**treR – Trehalose operon repressor, Staphylococcus aureus**

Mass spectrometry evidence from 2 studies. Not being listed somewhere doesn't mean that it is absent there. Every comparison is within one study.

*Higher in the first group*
• 6 h vs 3 h of growth [cells of Staphylococcus aureus USA300 LAC grown in TSB]: 1.6x (n=4)
• growth in milk vs growth on bovine serum [Staphylococcus aureus JE2 (MRSA) cultures grown on agar]: quantified only in Milk (n=5)

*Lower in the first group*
• growth on bovine serum vs growth on BHI [Staphylococcus aureus JE2 (MRSA) cultures grown on agar]: quantified only in BHI (n=5)